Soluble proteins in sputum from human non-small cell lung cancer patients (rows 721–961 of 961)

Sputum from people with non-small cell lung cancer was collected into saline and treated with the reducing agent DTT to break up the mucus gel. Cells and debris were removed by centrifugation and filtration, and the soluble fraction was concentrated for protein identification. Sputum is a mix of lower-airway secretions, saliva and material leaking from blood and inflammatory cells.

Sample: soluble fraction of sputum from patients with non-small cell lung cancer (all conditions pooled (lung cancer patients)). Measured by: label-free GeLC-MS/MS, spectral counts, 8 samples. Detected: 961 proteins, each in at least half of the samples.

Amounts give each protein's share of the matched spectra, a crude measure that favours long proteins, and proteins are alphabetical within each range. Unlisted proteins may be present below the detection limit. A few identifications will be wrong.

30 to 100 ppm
• ABCA1
• ABHD14B
• ACP1
• ACTBL2
• ACYP1
• ADGRG6
• AGRN
• AHNAK
• AIF1L
• AKR7A2
• ALAD
• ALCAM
• ANXA11
• APOBR
• ARF4
• ARF5
• ARF6
• ARL3
• ATP6V1E1
• B3GNT3
• B4GALT1
• BAX
• BST1
• C1RL
• C4BPA
• C7
• CADM1
• CALU
• CAND1
• CASP14
• CCT2
• CCT3
• CD109
• CD44
• CD63
• CEL
• CHIT1
• CHMP2A
• CLEC3B
• CLINT1
• CNN2
• CNPY2
• COL18A1
• COL21A1
• CORO1C
• CPQ
• CREG1
• CS
• CTBS
• CTSA
• CXCL6
• CYB5R2
• DAG1
• DCPS
• DDR1
• DNASE2
• DPYSL2
• DSC3
• EDF1
• EHD4
• ENPP3
• EPS8L1
• ERH
• FABP3
• FABP4
• FCGR3A
• FCN1
• FDPS
• FMOD
• FRZB
• FSTL1
• FUT6
• GALM
• GALNS
• GALNT4
• GBE1
• GCNT3
• GNAI3
• GNG5
• GPRC5C
• GSS
• GUSB
• GYG1
• H1-0
• HCLS1
• HDHD2
• HK1
• HSP90AB2P
• ICAM1
• IGKV1D-33
• IGLC7
• IPO9
• ISG20
• ISOC1
• ITGB2
• JUP
• LAMP1
• LAMP2
• LAMTOR3
• LASP1
• LDLRAD1
• LGALSL
• LGMN
• LRRC26
• LSP1
• LXN
• LY6D
• MAN2A1
• MFGE8
• MGLL
• MPST
• MTAP
• MYG1
• MYO1D
• MYOF
• NACA/NACA4P
• NAGLU
• NANS
• NAPRT
• NDRG2
• NHERF2
• NIBAN2
• NIT2
• NME3
• NUDC
• NUDT1
• OSTF1
• OTUB1
• PCBP2
• PCMT1
• PDCD10
• PDLIM1
• PDLIM5
• PDXK
• PEA15
• PEPD
• PFN2
• PGM1
• PLBD2
• PLOD1
• PPP1R12B/PPP1R12A
• PRKACA/PRKACB
• PSMA4
• PSMB4
• PSMB8
• PSMB9
• PSMD6
• PTGES3
• PTMA
• PTPA
• PTPRF
• PTPRS
• RAB14
• RAB5B
• RAD23B
• RHOG
• RPE
• RPLP0/RPLP0P6
• RPS28
• RSPH9
• SCP2
• SCPEP1
• SDF4
• SEC22B
• SERPINB7
• SIL1
• SLC15A2
• SLC44A2
• SNRPB/SNRPN
• SNRPD2
• SNRPF
• SNX3
• SPACA9
• SRSF3
• SSBP1
• STXBP2
• SUMF2
• TACSTD2
• TFF2
• TMEM132A
• TNFSF13/TNFSF12
• TRAPPC3
• TSG101
• TSTD1
• TUBB/TUBB2B/TUBB2A
• TWF1
• TXNDC12
• TXNRD1
• UBE2I
• UBL3
• UGDH
• UTRN
• VPS29

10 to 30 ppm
• ADK
• ADSS2
• ATIC
• ATP6V1C1
• BID
• BOD1L1
• C1QB
• CCT5
• CCT7
• CLN5
• COPZ1
• CYSTM1
• ECH1
• EIF2S1
• EML2
• ERAP1
• FAM3C
• FCGR3B
• FKBP2
• FTO
• GDI1
• GLA
• GNS
• HNRNPAB
• IGKV1-33
• KLKB1
• LFNG
• MAGOH/MAGOHB
• MB
• MUC13
• NAGA
• NAPA
• PHPT1
• PLS1
• PROS1
• PSMD9
• RP2
• RUVBL1
• SRSF7
• SSB
• ST14
• TMPRSS11A
• UGGT1
• USP14
• VAMP8
• VPS4B/VPS4A
• XRCC5
• YBX1